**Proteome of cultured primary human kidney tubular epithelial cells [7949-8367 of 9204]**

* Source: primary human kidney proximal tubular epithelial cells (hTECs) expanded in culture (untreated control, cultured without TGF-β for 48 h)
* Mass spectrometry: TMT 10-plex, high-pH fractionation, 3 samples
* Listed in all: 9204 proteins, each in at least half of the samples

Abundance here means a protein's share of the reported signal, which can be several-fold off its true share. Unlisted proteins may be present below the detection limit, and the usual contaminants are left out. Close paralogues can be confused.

Gene name,Description,Share (ppm)
BNC1,Zinc finger protein basonuclin-1,5
IVL,Involucrin,5
DHRS13,Dehydrogenase/reductase SDR family member 13,5
BBS5,BBSome complex member BBS5,5
CEP85,Centrosomal protein of 85 kDa,5
PRMT2,Protein arginine N-methyltransferase 2,5
LAPTM4A,Lysosomal-associated transmembrane protein 4A,5
HOXB8,Homeobox protein Hox-B8,5
ADGRA2,Adhesion G protein-coupled receptor A2,5
GALNT5,Polypeptide N-acetylgalactosaminyltransferase 5,5
PLPP2,Phospholipid phosphatase 2,5
STARD3,StAR-related lipid transfer protein 3,5
DNASE1L1,Deoxyribonuclease-1-like 1,5
INVS,Inversin,5
MRM1,"rRNA methyltransferase 1, mitochondrial",5
ADCY7,Adenylate cyclase type 7,4.9
STARD9,StAR-related lipid transfer protein 9,4.9
FAIM,Fas apoptotic inhibitory molecule 1,4.9
TYW1B,S-adenosyl-L-methionine-dependent tRNA 4-demethylwyosine synthase TYW1B,4.9
IKBKE,Inhibitor of nuclear factor kappa-B kinase subunit epsilon,4.9
ANKRD20A3P,Putative ankyrin repeat domain-containing protein 20A3,4.9
CXCL1,Growth-regulated alpha protein,4.9
ZNF581,Zinc finger protein 581,4.9
RSAD1,"Radical S-adenosyl methionine domain-containing protein 1, mitochondrial",4.9
GNB5,Guanine nucleotide-binding protein subunit beta-5,4.9
TGDS,"dTDP-D-glucose 4,6-dehydratase",4.9
CST1,Cystatin-SN,4.9
CCDC71,Coiled-coil domain-containing protein 71,4.9
ZMIZ2,Zinc finger MIZ domain-containing protein 2,4.9
SLC3A1,Amino acid transporter heavy chain SLC3A1,4.9
SESN1,Sestrin-1,4.9
C9orf85,Uncharacterized protein C9orf85,4.9
MEAF6,Chromatin modification-related protein MEAF6,4.9
KDM4A,Lysine-specific demethylase 4A,4.9
C2orf68,UPF0561 protein C2orf68,4.9
TLL2,Tolloid-like protein 2,4.9
GPR143,G-protein coupled receptor 143,4.9
ASNSD1,Asparagine synthetase domain-containing protein 1,4.9
SNAPC3,snRNA-activating protein complex subunit 3,4.9
CTDNEP1,CTD nuclear envelope phosphatase 1,4.8
RSBN1L,Round spermatid basic protein 1-like protein,4.8
FKTN,Ribitol-5-phosphate transferase FKTN,4.8
EZH2,Histone-lysine N-methyltransferase EZH2,4.8
MGP,Matrix Gla protein,4.8
ICE1,Little elongation complex subunit 1,4.8
HS3ST3A1,Heparan sulfate glucosamine 3-O-sulfotransferase 3A1,4.8
UNC13C,Protein unc-13 homolog C,4.8
MRGBP,MRG/MORF4L-binding protein,4.8
LRP8,Low-density lipoprotein receptor-related protein 8,4.8
EPHX4,Epoxide hydrolase 4,4.8
CD4,T-cell surface glycoprotein CD4,4.8
STEAP2,Metalloreductase STEAP2,4.8
SGMS2,Phosphatidylcholine:ceramide cholinephosphotransferase 2,4.8
ESRP1,Epithelial splicing regulatory protein 1,4.8
GPN3,GPN-loop GTPase 3,4.8
MAML2,Mastermind-like protein 2,4.8
LLGL2,Lethal(2) giant larvae protein homolog 2,4.8
ZNF362,Zinc finger protein 362,4.8
CACHD1,VWFA and cache domain-containing protein 1,4.8
ZNF275,Zinc finger protein 275,4.8
RNFT1,E3 ubiquitin-protein ligase RNFT1,4.8
DNAL4,Dynein axonemal light chain 4,4.8
CEP89,Centrosomal protein of 89 kDa,4.8
NPHP4,Nephrocystin-4,4.7
MAP2K6,Dual specificity mitogen-activated protein kinase kinase 6,4.7
KIF15,Kinesin-like protein KIF15,4.7
SGCB,Beta-sarcoglycan,4.7
PXMP4,Peroxisomal membrane protein 4,4.7
HYCC2,Hyccin 2,4.7
USB1,U6 snRNA phosphodiesterase,4.7
CEP78,Centrosomal protein of 78 kDa,4.7
SPINDOC,Spindlin interactor and repressor of chromatin-binding protein,4.7
NRSN2,Neurensin-2,4.7
MELK,Maternal embryonic leucine zipper kinase,4.7
TAF10,Transcription initiation factor TFIID subunit 10,4.7
CLDN1,Claudin-1,4.7
CEP85L,Centrosomal protein of 85 kDa-like,4.7
MITF,Microphthalmia-associated transcription factor,4.7
INSIG1,Insulin-induced gene 1 protein,4.7
MEIS2,Homeobox protein Meis2,4.7
RAD9A,Cell cycle checkpoint control protein RAD9A,4.7
CNTNAP3B,Contactin-associated protein-like 3B,4.7
IMMP2L,Mitochondrial inner membrane protease subunit 2,4.7
RAPGEF3,Rap guanine nucleotide exchange factor 3,4.7
USP43,Ubiquitin carboxyl-terminal hydrolase 43,4.7
ODF2,Outer dense fiber protein 2,4.7
DIS3L,DIS3-like exonuclease 1,4.6
SEC22A,Vesicle-trafficking protein SEC22a,4.6
TWNK,Twinkle mtDNA helicase,4.6
CRTC1,CREB-regulated transcription coactivator 1,4.6
TEC,Tyrosine-protein kinase Tec,4.6
TEAD1,Transcriptional enhancer factor TEF-1,4.6
HLA-DRA,"HLA class II histocompatibility antigen, DR alpha chain",4.6
MINDY4,Probable ubiquitin carboxyl-terminal hydrolase MINDY-4,4.6
TTC31,Tetratricopeptide repeat protein 31,4.6
MR1,Major histocompatibility complex class I-related protein 1,4.6
GLB1L,Beta-galactosidase-1-like protein,4.6
CCDC149,Coiled-coil domain-containing protein 149,4.6
PHYKPL,5-phosphohydroxy-L-lysine phospho-lyase,4.6
KMT2B,Histone-lysine N-methyltransferase 2B,4.6
DLG4,Disks large homolog 4,4.6
RNF135,E3 ubiquitin-protein ligase RNF135,4.6
SNX10,Sorting nexin-10,4.6
EZH1,Histone-lysine N-methyltransferase EZH1,4.6
MTF1,Metal regulatory transcription factor 1,4.6
ZNF397,Zinc finger protein 397,4.6
ANKRD46,Ankyrin repeat domain-containing protein 46,4.6
SLC25A14,Brain mitochondrial carrier protein 1,4.6
ACAP3,"Arf-GAP with coiled-coil, ANK repeat and PH domain-containing protein 3",4.6
C6orf136,Uncharacterized protein C6orf136,4.6
ZNF616,Zinc finger protein 616,4.5
NR1H2,Oxysterols receptor LXR-beta,4.5
TMEM185B,Transmembrane protein 185B,4.5
GTF3C6,General transcription factor 3C polypeptide 6,4.5
PCLAF,PCNA-associated factor,4.5
PIGC,Phosphatidylinositol N-acetylglucosaminyltransferase subunit C,4.5
TASP1,Threonine aspartase 1,4.5
RAB15,Ras-related protein Rab-15,4.5
STRADB,STE20-related kinase adapter protein beta,4.5
SLC10A3,P3 protein,4.5
FAM20C,Extracellular serine/threonine protein kinase FAM20C,4.5
CCDC82,Coiled-coil domain-containing protein 82,4.5
SNAI2,Zinc finger protein SNAI2,4.5
FAM222B,Protein FAM222B,4.5
CCN4,CCN family member 4,4.5
SCOC,Short coiled-coil protein,4.5
PRIM2,DNA primase large subunit,4.5
INIP,SOSS complex subunit C,4.5
NDRG4,Protein NDRG4,4.5
BSCL2,Seipin,4.5
WRAP73,WD repeat-containing protein WRAP73,4.5
LZTS3,Leucine zipper putative tumor suppressor 3,4.5
ATF3,Cyclic AMP-dependent transcription factor ATF-3,4.5
THSD4,Thrombospondin type-1 domain-containing protein 4,4.5
HSP90AA4P,Putative heat shock protein HSP 90-alpha A4,4.5
NR2F1,COUP transcription factor 1,4.5
DNAH8,"Dynein heavy chain 8, axonemal",4.5
SNAPC1,snRNA-activating protein complex subunit 1,4.5
CCDC84,Coiled-coil domain-containing protein 84,4.5
CEBPZOS,Protein CEBPZOS,4.5
TOR2A,Torsin-2A,4.4
DENND11,DENN domain-containing protein 11,4.4
CUX2,Homeobox protein cut-like 2,4.4
QPCT,Glutaminyl-peptide cyclotransferase,4.4
ORMDL2,ORM1-like protein 2,4.4
VCPKMT,Protein N-lysine methyltransferase METTL21D,4.4
AP3S2,AP-3 complex subunit sigma-2,4.4
ZNF460,Zinc finger protein 460,4.4
VDR,Vitamin D3 receptor,4.4
PPP2R3B,Serine/threonine-protein phosphatase 2A regulatory subunit B'' subunit beta,4.4
THEM4,Acyl-coenzyme A thioesterase THEM4,4.4
ITGB4,Integrin beta-4,4.4
TTK,Dual specificity protein kinase TTK,4.4
DFFB,DNA fragmentation factor subunit beta,4.4
CHSY3,Chondroitin sulfate synthase 3,4.4
MBTD1,MBT domain-containing protein 1,4.4
MPLKIP,M-phase-specific PLK1-interacting protein,4.4
STK11,Serine/threonine-protein kinase STK11,4.4
BCL9,B-cell CLL/lymphoma 9 protein,4.4
IGSF8,Immunoglobulin superfamily member 8,4.4
TRPC1,Short transient receptor potential channel 1,4.4
TCTN2,Tectonic-2,4.4
TEX30,Testis-expressed protein 30,4.4
TMEM161B,Transmembrane protein 161B,4.4
PIGW,Glucosaminyl-phosphatidylinositol-acyltransferase PIGW,4.4
CHST11,Carbohydrate sulfotransferase 11,4.3
ALPK2,Alpha-protein kinase 2,4.3
UBE2T,Ubiquitin-conjugating enzyme E2 T,4.3
PGGHG,Protein-glucosylgalactosylhydroxylysine glucosidase,4.3
MIEF2,Mitochondrial dynamics protein MID49,4.3
ADNP2,Activity-dependent neuroprotector homeobox protein 2,4.3
MBLAC1,Metallo-beta-lactamase domain-containing protein 1,4.3
PRR5L,Proline-rich protein 5-like,4.3
PKNOX1,Homeobox protein PKNOX1,4.3
NSD2,Histone-lysine N-methyltransferase NSD2,4.3
TMEM248,Transmembrane protein 248,4.3
ZFAT,Zinc finger protein ZFAT,4.3
MAPK8IP3,C-Jun-amino-terminal kinase-interacting protein 3,4.3
ETNK2,Ethanolamine kinase 2,4.3
RMND5B,E3 ubiquitin-protein transferase RMND5B,4.3
BTD,Biotinidase,4.3
SLC35E3,Solute carrier family 35 member E3,4.3
SFRP1,Secreted frizzled-related protein 1,4.3
FAM53C,Protein FAM53C,4.3
ARAP2,"Arf-GAP with Rho-GAP domain, ANK repeat and PH domain-containing protein 2",4.3
USP27X,Ubiquitin carboxyl-terminal hydrolase 27,4.3
TBPL1,TATA box-binding protein-like protein 1,4.3
PWWP3A,PWWP domain-containing DNA repair factor 3A,4.3
GMCL1,Germ cell-less protein-like 1,4.3
DTX2,Probable E3 ubiquitin-protein ligase DTX2,4.3
KBTBD6,Kelch repeat and BTB domain-containing protein 6,4.2
USP42,Ubiquitin carboxyl-terminal hydrolase 42,4.2
GEN1,Flap endonuclease GEN homolog 1,4.2
RAB3A,Ras-related protein Rab-3A,4.2
CHDH,"Choline dehydrogenase, mitochondrial",4.2
AGFG2,Arf-GAP domain and FG repeat-containing protein 2,4.2
CENPA,Histone H3-like centromeric protein A,4.2
CDC42BPG,Serine/threonine-protein kinase MRCK gamma,4.2
CRIPT,Cysteine-rich PDZ-binding protein,4.2
TRAF4,TNF receptor-associated factor 4,4.2
RARA,Retinoic acid receptor alpha,4.2
DSN1,Kinetochore-associated protein DSN1 homolog,4.2
CA5B,"Carbonic anhydrase 5B, mitochondrial",4.2
MAGEH1,Melanoma-associated antigen H1,4.2
FLVCR1,Choline/ethanolamine transporter FLVCR1,4.2
COQ7,"Coenzyme Q7 homolog, ubiquinone (Yeast), isoform CRA_b",4.2
ESAM,Endothelial cell-selective adhesion molecule,4.2
HOXD4,Homeobox protein Hox-D4,4.2
RRAGD,Ras-related GTP-binding protein D,4.2
PAXIP1,PAX-interacting protein 1,4.2
CHRAC1,Chromatin accessibility complex protein 1,4.2
FEM1A,Protein fem-1 homolog A,4.2
SIAH1,E3 ubiquitin-protein ligase SIAH1,4.2
TMEM106A,Transmembrane protein 106A,4.2
C2orf76,UPF0538 protein C2orf76,4.2
PGAP1,GPI inositol-deacylase,4.2
NPTXR,Neuronal pentraxin receptor,4.2
EFEMP1,EGF-containing fibulin-like extracellular matrix protein 1,4.2
CAND2,Cullin-associated NEDD8-dissociated protein 2,4.1
HDAC5,Histone deacetylase 5,4.1
RAB36,Ras-related protein Rab-36,4.1
RTEL1-TNFRSF6B,Protein RTEL1-TNFRSF6B,4.1
CHAF1B,Chromatin assembly factor 1 subunit B,4.1
ANKH,Mineralization regulator ANKH,4.1
APBA1,Amyloid-beta A4 precursor protein-binding family A member 1,4.1
SCLT1,Sodium channel and clathrin linker 1,4.1
OTUD5,OTU domain-containing protein 5,4.1
KIF14,Kinesin-like protein KIF14,4.1
MAML1,Mastermind-like protein 1,4.1
ZNF714,Zinc finger protein 714,4.1
IGDCC4,Immunoglobulin superfamily DCC subclass member 4,4.1
B3GNTL1,Queuosine-tRNA galactosyltransferase,4.1
FICD,Protein adenylyltransferase FICD,4.1
SAMD8,Sphingomyelin synthase-related protein 1,4.1
SH2D3A,SH2 domain-containing protein 3A,4.1
STN1,CST complex subunit STN1,4.1
TRAPPC2B,Trafficking protein particle complex subunit 2B,4.1
ERCC8,DNA excision repair protein ERCC-8,4.1
ZNF836,Zinc finger protein 836,4.1
TNFRSF1A,Tumor necrosis factor receptor superfamily member 1A,4.1
SLC39A8,Metal cation symporter ZIP8,4.1
ZNF740,Zinc finger protein 740,4.1
ZDHHC21,Palmitoyltransferase ZDHHC21,4.1
ARL5B,ADP-ribosylation factor-like protein 5B,4.1
KANSL2,KAT8 regulatory NSL complex subunit 2,4.1
NINJ1,Ninjurin-1,4.1
ESCO1,N-acetyltransferase ESCO1,4.1
PHLDA2,Pleckstrin homology-like domain family A member 2,4.1
KLHDC3,Kelch domain-containing protein 3,4
SHCBP1,SHC SH2 domain-binding protein 1,4
HLA-F,"HLA class I histocompatibility antigen, alpha chain F",4
DYRK2,Dual specificity tyrosine-phosphorylation-regulated kinase 2,4
TCEAL8,Transcription elongation factor A protein-like 8,4
ENPP5,Ectonucleotide pyrophosphatase/phosphodiesterase family member 5,4
PTPRS,Receptor-type tyrosine-protein phosphatase S,4
MEA1,Male-enhanced antigen 1,4
TCHP,Trichoplein keratin filament-binding protein,4
ZNF865,Zinc finger protein 865,4
MAPT,Microtubule-associated protein,4
TMEM129,E3 ubiquitin-protein ligase TM129,4
CRACDL,CRACD-like protein,4
ZFX,Zinc finger X-chromosomal protein,4
C1QTNF1,Complement C1q tumor necrosis factor-related protein 1,4
NMRK1,Nicotinamide riboside kinase 1,4
PDE10A,"cAMP and cAMP-inhibited cGMP 3',5'-cyclic phosphodiesterase 10A",4
TP53,Cellular tumor antigen p53,4
TIAM1,Rho guanine nucleotide exchange factor TIAM1,4
POM121,Nuclear envelope pore membrane protein POM 121,4
TRHDE,Thyrotropin-releasing hormone-degrading ectoenzyme,3.9
GAP43,Neuromodulin,3.9
RAB39B,Ras-related protein Rab-39B,3.9
GLI4,Zinc finger protein GLI4,3.9
SYT1,Synaptotagmin-1,3.9
SOGA3,Protein SOGA3,3.9
COMTD1,Catechol O-methyltransferase domain-containing protein 1,3.9
CBX4,E3 SUMO-protein ligase CBX4,3.9
TK1,"Thymidine kinase, cytosolic",3.9
DUSP1,Dual specificity protein phosphatase 1,3.9
KAT6A,Histone acetyltransferase KAT6A,3.9
MZT1,Mitotic-spindle organizing protein 1,3.9
MEF2A,Myocyte-specific enhancer factor 2A,3.9
CHST2,Carbohydrate sulfotransferase 2,3.9
PROSER1,Proline and serine-rich protein 1,3.9
ARHGAP39,Rho GTPase-activating protein 39,3.9
ADAMTS12,A disintegrin and metalloproteinase with thrombospondin motifs 12,3.9
PDSS1,All trans-polyprenyl-diphosphate synthase PDSS1,3.9
RBM18,Probable RNA-binding protein 18,3.9
NSUN3,"tRNA (cytosine(34)-C(5))-methyltransferase, mitochondrial",3.9
CEP164,Centrosomal protein of 164 kDa,3.9
GEM,GTP-binding protein GEM,3.9
PCDHGB4,Protocadherin gamma-B4,3.9
PRELID1,"PRELI domain-containing protein 1, mitochondrial",3.9
APCS,Serum amyloid P-component,3.9
THEMIS2,Protein THEMIS2,3.9
SLC22A5,Organic cation/carnitine transporter 2,3.9
TSEN54,tRNA-splicing endonuclease subunit Sen54,3.9
RBM41,RNA-binding protein 41,3.9
C1orf122,Uncharacterized protein C1orf122,3.8
KCTD15,BTB/POZ domain-containing protein KCTD15,3.8
ZCCHC10,Zinc finger CCHC domain-containing protein 10,3.8
CLIC6,Chloride intracellular channel protein 6,3.8
APH1B,Gamma-secretase subunit APH-1B,3.8
COQ8A,"Atypical kinase COQ8A, mitochondrial",3.8
RHBDD3,Rhomboid domain-containing protein 3,3.8
CREB3,Cyclic AMP-responsive element-binding protein 3,3.8
PPFIBP2,Liprin-beta-2,3.8
AMOT,Angiomotin,3.8
ATP7B,Copper-transporting ATPase 2,3.8
NAPB,Beta-soluble NSF attachment protein,3.8
FLT1,Vascular endothelial growth factor receptor 1,3.8
PBX1,Pre-B-cell leukemia transcription factor 1,3.8
WHAMM,"WASP homolog-associated protein with actin, membranes and microtubules",3.8
GINS4,DNA replication complex GINS protein SLD5,3.8
DEPTOR,DEP domain-containing mTOR-interacting protein,3.8
RNF11,RING finger protein 11,3.8
RAB11FIP2,Rab11 family-interacting protein 2,3.8
NEMP2,Nuclear envelope integral membrane protein 2,3.8
ZNF791,Zinc finger protein 791,3.8
BCDIN3D,RNA 5'-monophosphate methyltransferase,3.8
NAA40,N-alpha-acetyltransferase 40,3.7
RBM4B,RNA-binding protein 4B,3.7
RFX7,DNA-binding protein RFX7,3.7
CAPS,Calcyphosin,3.7
IFT70A,Intraflagellar transport protein 70A,3.7
GNG2,Guanine nucleotide-binding protein G(I)/G(S)/G(O) subunit gamma-2,3.7
ZBTB7A,Zinc finger and BTB domain-containing protein 7A,3.7
UBE2S,Ubiquitin-conjugating enzyme E2 S,3.7
ACSM3,"Acyl-coenzyme A synthetase ACSM3, mitochondrial",3.7
MEGF8,Multiple epidermal growth factor-like domains protein 8,3.7
FXYD2,Sodium/potassium-transporting ATPase subunit gamma,3.7
RFLNB,Refilin-B,3.7
MASTL,Serine/threonine-protein kinase greatwall,3.7
GNB2L1,Guanine nucleotide-binding protein subunit beta-2-like 1,3.7
AKAP5,A-kinase anchor protein 5,3.7
SNAPC5,snRNA-activating protein complex subunit 5,3.7
SELK,Selenoprotein K,3.7
USP6NL,USP6 N-terminal-like protein,3.7
POT1,Protection of telomeres protein 1,3.7
OTUD3,OTU domain-containing protein 3,3.7
SUPT4H1,Transcription elongation factor SPT4,3.7
ACAN,Aggrecan core protein,3.7
ZNF25,Zinc finger protein 25,3.7
KLHDC7A,Kelch domain-containing protein 7A,3.7
MTF2,Metal-response element-binding transcription factor 2,3.7
BRF2,Transcription factor IIIB 50 kDa subunit,3.7
MDM1,Nuclear protein MDM1,3.7
SYNGR3,Synaptogyrin-3,3.7
ELMOD3,ELMO domain-containing protein 3,3.6
FOXJ2,Forkhead box protein J2,3.6
KIAA0226,Run domain Beclin-1-interacting and cysteine-rich-containing protein,3.6
OGDHL,"2-oxoglutarate dehydrogenase-like, mitochondrial",3.6
LTB,Lymphotoxin-beta,3.6
DNAJC6,Auxilin,3.6
C4orf33,UPF0462 protein C4orf33,3.6
SMURF1,E3 ubiquitin-protein ligase SMURF1,3.6
TPPP3,Tubulin polymerization-promoting protein family member 3,3.6
ARSJ,Arylsulfatase J,3.6
CCDC85B,Coiled-coil domain-containing protein 85B,3.6
UBOX5,RING finger protein 37,3.6
KLHL24,Kelch-like protein 24,3.6
TRPM3,Transient receptor potential cation channel subfamily M member 3,3.6
ZWINT,Outer kinetochore KNL1 complex subunit ZWINT,3.6
TMEM223,Transmembrane protein 223,3.6
AURKB,Aurora kinase B,3.6
FAM195A,Protein FAM195A,3.6
CCDC14,Coiled-coil domain-containing protein 14,3.6
POMP,Proteasome maturation protein,3.6
PEX12,Peroxisome assembly protein 12,3.6
B3GNT2,"N-acetyllactosaminide beta-1,3-N-acetylglucosaminyltransferase 2",3.6
PLLP,Plasmolipin,3.6
ANKRD49,Ankyrin repeat domain-containing protein 49,3.6
PATZ1,"POZ-, AT hook-, and zinc finger-containing protein 1",3.6
LIN54,Protein lin-54 homolog,3.6
ACSL5,Long-chain-fatty-acid--CoA ligase 5,3.5
BBIP1,BBSome-interacting protein 1,3.5
SLC30A4,Probable proton-coupled zinc antiporter SLC30A4,3.5
LYZ,Lysozyme C,3.5
DYNLT2B,Dynein light chain Tctex-type protein 2B,3.5
GRTP1,Growth hormone-regulated TBC protein 1,3.5
JPH2,Junctophilin-2,3.5
SERINC5,Serine incorporator 5,3.5
ZCCHC24,Zinc finger CCHC domain-containing protein 24,3.5
ANGPTL2,Angiopoietin-related protein 2,3.5
PITPNM2,Membrane-associated phosphatidylinositol transfer protein 2,3.5
WTIP,Wilms tumor protein 1-interacting protein,3.5
CASP10,Caspase-10,3.5
UNC119B,Protein unc-119 homolog B,3.5
EVC,EvC complex member EVC,3.5
APOBEC3F,DNA dC->dU-editing enzyme APOBEC-3F,3.5
RNF19A,E3 ubiquitin-protein ligase RNF19A,3.5
ATP23,Mitochondrial inner membrane protease ATP23 homolog,3.5
ITGA8,Integrin alpha-8,3.5
MDP1,Magnesium-dependent phosphatase 1,3.5
SLC22A17,Solute carrier family 22 member 17,3.5
SPATA18,Mitochondria-eating protein,3.5
ZNF324B,Zinc finger protein 324B,3.5
CCDC120,Coiled-coil domain-containing protein 120,3.5
EVC2,Limbin,3.5
SCN9A,Sodium channel protein type 9 subunit alpha,3.5
FAM63B,"Family with sequence similarity 63, member B, isoform CRA_d",3.5
ZNRF2,E3 ubiquitin-protein ligase ZNRF2,3.5
PLCD4,"1-phosphatidylinositol 4,5-bisphosphate phosphodiesterase delta-4",3.4
MAP3K21,Mitogen-activated protein kinase kinase kinase 21,3.4
GCNT4,"Beta-1,3-galactosyl-O-glycosyl-glycoprotein beta-1,6-N-acetylglucosaminyltransferase 4",3.4
RNASEH2C,Ribonuclease H2 subunit C,3.4
MMP24,Matrix metalloproteinase-24,3.4
HLA-DQB1,"HLA class II histocompatibility antigen, DQ beta 1 chain",3.4
TERF1,Telomeric repeat-binding factor 1,3.4
NKAP,NF-kappa-B-activating protein,3.4
CCP110,Centriolar coiled-coil protein of 110 kDa,3.4
JOSD2,Josephin-2,3.4
PLAUR,Urokinase plasminogen activator surface receptor,3.4
TNIP2,TNFAIP3-interacting protein 2,3.4
EBAG9,Receptor-binding cancer antigen-expressed on SiSo cells,3.4
VANGL2,Vang-like protein 2,3.4
RAB33A,Ras-related protein Rab-33A,3.4
TBC1D32,Protein broad-minded,3.4
ZBTB9,Zinc finger and BTB domain-containing protein 9,3.4
ATAD2,ATPase family AAA domain-containing protein 2,3.4